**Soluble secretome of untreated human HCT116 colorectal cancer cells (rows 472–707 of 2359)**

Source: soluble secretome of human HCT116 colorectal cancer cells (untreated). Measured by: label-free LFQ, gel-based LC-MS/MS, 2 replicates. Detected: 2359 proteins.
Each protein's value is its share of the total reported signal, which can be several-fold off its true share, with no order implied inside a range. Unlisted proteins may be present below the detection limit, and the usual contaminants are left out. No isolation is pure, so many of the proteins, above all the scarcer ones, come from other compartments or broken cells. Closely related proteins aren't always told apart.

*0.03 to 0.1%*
Actin-related protein 2/3 complex subunit 1B (ARPC1B): annotated in: cytoplasm and cytoskeleton; Cysteine--tRNA ligase, cytoplasmic (CARS1): annotated in: cytoplasm; Eukaryotic translation initiation factor 1A, X-chromosomal (EIF1AX): annotated in: cytoplasm; Eukaryotic translation initiation factor 3 subunit M (EIF3M): annotated in: cytoplasm; Nuclear autoantigenic sperm protein (NASP): annotated in: cytoplasm and nucleus; Transforming protein RhoA (RHOA): annotated in: cell membrane and cytoplasm; Staphylococcal nuclease domain-containing protein 1 (SND1): annotated in: cytoplasm and nucleus; Exportin-1 (XPO1): annotated in: cytoplasm and nucleus.

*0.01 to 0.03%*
Acetyl-CoA acetyltransferase, cytosolic (ACAT2): annotated in: cytoplasm and cytosol; Cytoplasmic aconitate hydratase (ACO1): annotated in: cytoplasm and cytosol; Cytosolic acyl coenzyme A thioester hydrolase (ACOT7): annotated in: cytoplasm and cytosol; Low molecular weight phosphotyrosine protein phosphatase (ACP1): annotated in: cytoplasm; Actin-related protein 2 (ACTR2): annotated in: cytoplasm and cytoskeleton; Disintegrin and metalloproteinase domain-containing protein 10 (ADAM10): annotated in: cell membrane and Golgi; Adhesion G-protein coupled receptor G6 (ADGRG6): annotated in: cell membrane; Adenylosuccinate lyase (ADSL); Adenylosuccinate synthetase isozyme 2 (ADSS2/ADSS1): annotated in: cytoplasm and mitochondrion; Glycogen debranching enzyme (AGL): annotated in: cytoplasm; Activator of 90 kDa heat shock protein ATPase homolog 1 (AHSA1): annotated in: cytoplasm and cytosol; Aminoacyl tRNA synthase complex-interacting multifunctional protein 1 (AIMP1): annotated in: nucleus and cytoplasm.
Aldo-keto reductase family 1 member B1 (AKR1B1): annotated in: cytoplasm; Retinaldehyde dehydrogenase 3 (ALDH1A3/ALDH1A2): annotated in: cytoplasm; Apoptosis inhibitor 5 (API5): annotated in: nucleus and cytoplasm; Rho GTPase-activating protein 18 (ARHGAP18): annotated in: cytoplasm; V-type proton ATPase catalytic subunit A (ATP6V1A): annotated in: cytoplasm and cytosol; Biliverdin reductase A (BLVRA): annotated in: cytoplasm and cytosol; 3'(2'),5'-bisphosphate nucleotidase 1 (BPNT1); Basigin (BSG): annotated in: melanosome and cell membrane; Transcription factor BTF3 (BTF3): annotated in: cytoplasm and nucleus; Mitotic checkpoint protein BUB3 (BUB3): annotated in: nucleus and chromosome; Calcium-binding protein 39 (CAB39): annotated in: cytoplasm; Multifunctional protein CAD (CAD): annotated in: cytoplasm and nucleus.
Calumenin (CALU): annotated in: endoplasmic reticulum and Golgi; Calpain-1 catalytic subunit (CAPN1): annotated in: cytoplasm and cell membrane; Calpain small subunit 1 (CAPNS1/CAPNS2): annotated in: cytoplasm and cell membrane; Caprin-1 (CAPRIN1): annotated in: cytoplasm and cytoplasmic ribonucleoprotein granule; F-actin-capping protein subunit alpha-2 (CAPZA2); Chromobox protein homolog 3 (CBX3): annotated in: nucleus; Hsp90 co-chaperone Cdc37 (CDC37): annotated in: cytoplasm; Cell division control protein 42 homolog (CDC42/RHOJ/RHOQ): annotated in: cell membrane and cytoplasm; Cadherin-3 (CDH3): annotated in: cell membrane; Centromere protein F (CENPF/VCAM1): annotated in: cytoplasm and perinuclear region; Complement factor B (CFB): annotated in: secreted and cell surface; Cofilin-2 (CFL2): annotated in: nucleus and cytoplasm.
Chloride intracellular channel protein 4 (CLIC4/CLIC2): annotated in: cytoplasm and cytoskeleton; Cytosolic non-specific dipeptidase (CNDP2): annotated in: cytoplasm; Collagen alpha-2(VI) chain (COL6A2): annotated in: secreted and extracellular space; Coatomer subunit alpha (COPA): annotated in: cytoplasm and Golgi; Coatomer subunit beta' (COPB2): annotated in: cytoplasm and cytosol; COP9 signalosome complex subunit 2 (COPS2): annotated in: cytoplasm and nucleus; COP9 signalosome complex subunit 4 (COPS4): annotated in: cytoplasm and nucleus; Coronin-1B (CORO1B): annotated in: cytoplasm and cytoskeleton; Carboxypeptidase A4 (CPA4): annotated in: secreted; Cysteine-rich motor neuron 1 protein (CRIM1): annotated in: secreted and cell membrane; Adapter molecule crk (CRK): annotated in: cytoplasm and cell membrane; Catenin beta-1 (CTNNB1): annotated in: cytoplasm and nucleus.
DAZ-associated protein 1 (DAZAP1): annotated in: cytoplasm and nucleus; Discoidin, CUB and LCCL domain-containing protein 2 (DCBLD2): annotated in: membrane; dCTP pyrophosphatase 1 (DCTPP1): annotated in: mitochondrion and nucleus; L-xylulose reductase (DCXR): annotated in: membrane; ATP-dependent RNA helicase DDX1 (DDX1): annotated in: nucleus and cytoplasm; Probable ATP-dependent RNA helicase DDX17 (DDX17): annotated in: nucleus and nucleolus; Probable ATP-dependent RNA helicase DDX6 (DDX6): annotated in: cytoplasm and p-body; ATP-dependent RNA helicase DHX15 (DHX15): annotated in: nucleus and nucleolus; DnaJ homolog subfamily B member 11 (DNAJB11): annotated in: endoplasmic reticulum; 5-hydroxymethyl-dUMP N-hydrolase (DNPH1): annotated in: cytoplasm and nucleus; Dihydropyrimidinase-related protein 2 (DPYSL2): annotated in: cytoplasm and cytosol; Cytoplasmic dynein 1 heavy chain 1 (DYNC1H1): annotated in: cytoplasm and cytoskeleton.
Extracellular matrix protein 1 (ECM1): annotated in: secreted and extracellular space; Elongation factor 1-beta (EEF1B2); Ephrin-A1 (EFNA1): annotated in: cell membrane and secreted; 116 kDa U5 small nuclear ribonucleoprotein component (EFTUD2): annotated in: nucleus; Eukaryotic translation initiation factor 3 subunit D (EIF3D): annotated in: cytoplasm; Eukaryotic translation initiation factor 3 subunit E (EIF3E): annotated in: cytoplasm and nucleus; Eukaryotic translation initiation factor 3 subunit F (EIF3F): annotated in: cytoplasm; Eukaryotic translation initiation factor 3 subunit G (EIF3G): annotated in: cytoplasm and nucleus; Eukaryotic translation initiation factor 3 subunit K (EIF3K): annotated in: nucleus and cytoplasm; Eukaryotic initiation factor 4A-II (EIF4A2); Eukaryotic initiation factor 4A-III (EIF4A3): annotated in: nucleus and cytoplasm; Eukaryotic translation initiation factor 4 gamma 1 (EIF4G1): annotated in: cytoplasm and nucleus.
Eukaryotic translation initiation factor 5B (EIF5B): annotated in: cytoplasm; Elongin-B (ELOB): annotated in: nucleus; Epithelial cell adhesion molecule (EPCAM): annotated in: lateral cell membrane and cell junction; Enhancer of rudimentary homolog (ERH): annotated in: nucleus; ERO1-like protein alpha (ERO1A): annotated in: endoplasmic reticulum and Golgi; Endoplasmic reticulum resident protein 44 (ERP44): annotated in: endoplasmic reticulum; Eukaryotic peptide chain release factor subunit 1 (ETF1): annotated in: cytoplasm; Junctional adhesion molecule A (F11R): annotated in: cell junction and tight junction; Phenylalanine--tRNA ligase beta subunit (FARSB): annotated in: cytoplasm; Peptidyl-prolyl cis-trans isomerase FKBP1A (FKBP1A/FKBP1C): annotated in: cytoplasm and cytosol; Peptidyl-prolyl cis-trans isomerase FKBP3 (FKBP3): annotated in: nucleus; Extracellular matrix organizing protein FRAS1 (FRAS1): annotated in: cell membrane.
Far upstream element-binding protein 1 (FUBP1): annotated in: nucleus; Plasma alpha-L-fucosidase (FUCA2): annotated in: secreted; RNA-binding protein FUS (FUS): annotated in: nucleus; Polypeptide N-acetylgalactosaminyltransferase 2 (GALNT2): annotated in: Golgi and secreted; Trifunctional purine biosynthetic protein adenosine-3 (GART); Guanine deaminase (GDA); Gamma-glutamylcyclotransferase (GGCT); Histone H1.4 (H1-4): annotated in: nucleus and chromosome; Adenosine 5'-monophosphoramidase HINT1 (HINT1): annotated in: cytoplasm and nucleus; Heterogeneous nuclear ribonucleoprotein D-like (HNRNPDL): annotated in: nucleus and cytoplasm; Heterogeneous nuclear ribonucleoprotein R (HNRNPR): annotated in: nucleus and microsome; Heterogeneous nuclear ribonucleoprotein U (HNRNPU): annotated in: nucleus and chromosome.
Heterogeneous nuclear ribonucleoprotein U-like protein 1 (HNRNPUL1): annotated in: nucleus; Heparan sulfate glucosamine 3-O-sulfotransferase 1 (HS3ST1): annotated in: Golgi; Stress-70 protein, mitochondrial (HSPA9): annotated in: mitochondrion and nucleus; Insulin-degrading enzyme (IDE): annotated in: cytoplasm and cytosol; Isopentenyl-diphosphate Delta-isomerase 1 (IDI1/IDI2): annotated in: peroxisome; Cation-independent mannose-6-phosphate receptor (IGF2R): annotated in: Golgi and endosome membrane; Inositol monophosphatase 1 (IMPA1): annotated in: cytoplasm; Importin-7 (IPO7): annotated in: cytoplasm and nucleus; Isochorismatase domain-containing protein 1 (ISOC1); KH domain-containing, RNA-binding, signal transduction-associated protein 1 (KHDRBS1/KHDRBS2): annotated in: nucleus and cytoplasm; Kinesin-1 heavy chain (KIF5B/KIF5A): annotated in: cytoplasm and cytoskeleton; Importin subunit alpha-1 (KPNA2): annotated in: cytoplasm and nucleus.
Kinectin (KTN1): annotated in: endoplasmic reticulum; Neural cell adhesion molecule L1 (L1CAM): annotated in: cell membrane and cell projection; Cytosol aminopeptidase (LAP3): annotated in: cytoplasm; Leucine--tRNA ligase, cytoplasmic (LARS1): annotated in: cytoplasm; LIM and SH3 domain protein 1 (LASP1): annotated in: cytoplasm and cell cortex; Legumain (LGMN): annotated in: lysosome; Latent-transforming growth factor beta-binding protein 3 (LTBP3): annotated in: secreted and extracellular space; Mannosyl-oligosaccharide 1,2-alpha-mannosidase IA (MAN1A1): annotated in: Golgi; Microtubule-associated protein 4 (MAP4): annotated in: cytoplasm and cytoskeleton; Mitogen-activated protein kinase 1 (MAPK1/MAPK4): annotated in: cytoplasm and cytoskeleton; Methionine adenosyltransferase 2 subunit beta (MAT2B); Membrane-bound transcription factor site-1 protease (MBTPS1): annotated in: endoplasmic reticulum and Golgi.
DNA replication licensing factor MCM2 (MCM2): annotated in: nucleus and chromosome; DNA replication licensing factor MCM6 (MCM6): annotated in: nucleus and chromosome; Methionine aminopeptidase 2 (METAP2): annotated in: cytoplasm; Mesothelin (MSLN): annotated in: cell membrane and Golgi; C-1-tetrahydrofolate synthase, cytoplasmic (MTHFD1): annotated in: cytoplasm; Major vault protein (MVP): annotated in: cytoplasm and nucleus; MYG1 exonuclease (MYG1): annotated in: nucleus and nucleoplasm; N-alpha-acetyltransferase 15, NatA auxiliary subunit (NAA15/NAA16): annotated in: cytoplasm and nucleus; Nucleosome assembly protein 1-like 1 (NAP1L1): annotated in: nucleus and melanosome; Nucleosome assembly protein 1-like 4 (NAP1L4): annotated in: nucleus and cytoplasm; Nectin-2 (NECTIN2): annotated in: cell membrane; Neogenin (NEO1): annotated in: cell membrane.
Na(+)/H(+) exchange regulatory cofactor NHE-RF1 (NHERF1): annotated in: cytoplasm and apical cell membrane; Protein Niban 2 (NIBAN2): annotated in: cytoplasm and cytosol; Non-POU domain-containing octamer-binding protein (NONO): annotated in: nucleus and nucleolus; Nucleoplasmin-3 (NPM3): annotated in: nucleus and nucleolus; NAD(P)H dehydrogenase [quinone] 1 (NQO1): annotated in: cytoplasm and cytosol; Nardilysin (NRDC): annotated in: mitochondrion and cell projection; Nuclear mitotic apparatus protein 1 (NUMA1): annotated in: nucleus and nucleoplasm; Ubiquitin thioesterase OTUB1 (OTUB1): annotated in: cytoplasm; Platelet-activating factor acetylhydrolase IB subunit alpha2 (PAFAH1B2): annotated in: cytoplasm; Pterin-4-alpha-carbinolamine dehydratase (PCBD1): annotated in: cytoplasm and nucleus; Poly(rC)-binding protein 2 (PCBP2/PCBP3): annotated in: nucleus and cytoplasm; PDZ and LIM domain protein 5 (PDLIM5): annotated in: postsynaptic density and presynapse.
Xaa-Pro dipeptidase (PEPD); Phosphoribosylformylglycinamidine synthase (PFAS): annotated in: cytoplasm; Prefoldin subunit 2 (PFDN2): annotated in: nucleus and cytoplasm; ATP-dependent 6-phosphofructokinase, platelet type (PFKP): annotated in: cytoplasm; Profilin-2 (PFN2): annotated in: cytoplasm and cytoskeleton; 6-phosphogluconolactonase (PGLS): annotated in: cytoplasm; Phosphopentomutase (PGM2): annotated in: cytoplasm and cytosol; Phosphoacetylglucosamine mutase (PGM3); Tissue-type plasminogen activator (PLAT): annotated in: secreted and extracellular space; Plexin-B2 (PLXNB2): annotated in: cell membrane; POTE ankyrin domain family member E (POTEE/POTEKP); Amidophosphoribosyltransferase (PPAT).
Peptidyl-prolyl cis-trans isomerase-like 1 (PPIL1): annotated in: nucleus; Serine/threonine-protein phosphatase 5 (PPP5C): annotated in: nucleus and cytoplasm; Lysosomal Pro-X carboxypeptidase (PRCP): annotated in: lysosome; Prolyl endopeptidase (PREP): annotated in: cytoplasm; Protein arginine N-methyltransferase 5 (PRMT5): annotated in: cytoplasm and nucleus; Vitamin K-dependent protein S (PROS1): annotated in: secreted; 26S proteasome regulatory subunit 7 (PSMC2): annotated in: cytoplasm; 26S proteasome non-ATPase regulatory subunit 1 (PSMD1); 26S proteasome non-ATPase regulatory subunit 13 (PSMD13); 26S proteasome non-ATPase regulatory subunit 5 (PSMD5); 26S proteasome non-ATPase regulatory subunit 6 (PSMD6); Proteasome activator complex subunit 2 (PSME2).
Phosphoserine phosphatase (PSPH): annotated in: cytoplasm and cytosol; Prothymosin alpha (PTMA): annotated in: nucleus; Receptor-type tyrosine-protein phosphatase gamma (PTPRG): annotated in: membrane; Receptor-type tyrosine-protein phosphatase kappa (PTPRK): annotated in: cell junction and adherens junction; Poly(U)-binding-splicing factor PUF60 (PUF60): annotated in: nucleus; Dihydropteridine reductase (QDPR); Ras-related protein Rab-1B (RAB1B/RAB1C): annotated in: cytoplasm and membrane; UV excision repair protein RAD23 homolog B (RAD23B): annotated in: nucleus and cytoplasm; Ran-specific GTPase-activating protein (RANBP1); RNA-binding protein 3 (RBM3): annotated in: nucleus and cytoplasm; RNA-binding protein 8A (RBM8A): annotated in: nucleus and cytoplasm; Oligoribonuclease, mitochondrial (REXO2): annotated in: mitochondrion and cytoplasm.
Ribonuclease 4 (RNASE4): annotated in: secreted; E3 ubiquitin-protein ligase RNF213 (RNF213): annotated in: cytoplasm and cytosol; Aminopeptidase B (RNPEP): annotated in: secreted; RNA-binding protein RO60 (RO60): annotated in: cytoplasm; Large ribosomal subunit protein uL5 (RPL11): annotated in: nucleus and nucleolus; Large ribosomal subunit protein eL22 (RPL22): annotated in: cytoplasm; Small ribosomal subunit protein uS8 (RPS15A): annotated in: cytoplasm and nucleus; Small ribosomal subunit protein eS1 (RPS3A): annotated in: cytoplasm and nucleus; Small ribosomal subunit protein uS7 (RPS5): annotated in: cytoplasm and nucleus; Small ribosomal subunit protein eS8 (RPS8): annotated in: cytoplasm and membrane; Small ribosomal subunit protein uS4 (RPS9): annotated in: cytoplasm and nucleus; Ribosome-binding protein 1 (RRBP1): annotated in: endoplasmic reticulum.
Protein transport protein Sec23A (SEC23A): annotated in: cytoplasmic vesicle and copii-coated vesicle membrane; Semaphorin-3C (SEMA3C): annotated in: secreted; Semaphorin-4B (SEMA4B): annotated in: membrane; Septin-11 (SEPTIN11): annotated in: cytoplasm and cytoskeleton; Septin-9 (SEPTIN9): annotated in: cytoplasm and cytoskeleton; SERPINE1 mRNA-binding protein 1 (SERBP1): annotated in: cytoplasm and nucleus; Plasma serine protease inhibitor (SERPINA5): annotated in: secreted and extracellular space; Splicing factor 3A subunit 1 (SF3A1): annotated in: nucleus; Splicing factor 3B subunit 1 (SF3B1): annotated in: nucleus; U5 small nuclear ribonucleoprotein 200 kDa helicase (SNRNP200): annotated in: nucleus; U1 small nuclear ribonucleoprotein 70 kDa (SNRNP70): annotated in: nucleus and nucleoplasm; Small nuclear ribonucleoprotein E (SNRPE): annotated in: cytoplasm and cytosol.
SPARC-like protein 1 (SPARCL1): annotated in: secreted and extracellular space; Signal recognition particle 14 kDa protein (SRP14): annotated in: cytoplasm; Stathmin (STMN1): annotated in: cytoplasm and cytoskeleton; Activated RNA polymerase II transcriptional coactivator p15 (SUB1): annotated in: nucleus; Protein SGT1 homolog (SUGT1): annotated in: cytoplasm and nucleus; Testin (TES): annotated in: cytoplasm and cell junction; Transforming growth factor beta-1 proprotein (TGFB1): annotated in: secreted and extracellular space; Transmembrane protein 132A (TMEM132A): annotated in: Golgi and endoplasmic reticulum; Tripeptidyl-peptidase 1 (TPP1): annotated in: lysosome and melanosome; Tripartite motif-containing protein 72 (TRIM72): annotated in: cell membrane and sarcolemma; Twinfilin-2 (TWF2): annotated in: cytoplasm and cytoskeleton; Twisted gastrulation protein homolog 1 (TWSG1): annotated in: secreted.
Thioredoxin (TXN): annotated in: nucleus and cytoplasm; Ubiquitin-conjugating enzyme E2 D2 (UBE2D2/UBE2D4); Ubiquitin-conjugating enzyme E2 D3 (UBE2D3): annotated in: cell membrane and endosome membrane; Ubiquitin-like domain-containing CTD phosphatase 1 (UBLCP1): annotated in: nucleus; UDP-glucose:glycoprotein glucosyltransferase 1 (UGGT1): annotated in: endoplasmic reticulum; UTP--glucose-1-phosphate uridylyltransferase (UGP2): annotated in: cytoplasm; General vesicular transport factor p115 (USO1/DENND4C): annotated in: cytoplasm and cytosol; Ubiquitin carboxyl-terminal hydrolase 5 (USP5): annotated in: cytoplasm and stress granule; Ubiquitin carboxyl-terminal hydrolase 7 (USP7): annotated in: nucleus and cytoplasm; Vesicle-associated membrane protein-associated protein A (VAPA): annotated in: endoplasmic reticulum and cell membrane; Vacuolar protein sorting-associated protein 35 (VPS35): annotated in: cytoplasm and membrane; Xaa-Pro aminopeptidase 1 (XPNPEP1): annotated in: cytoplasm and cytosol.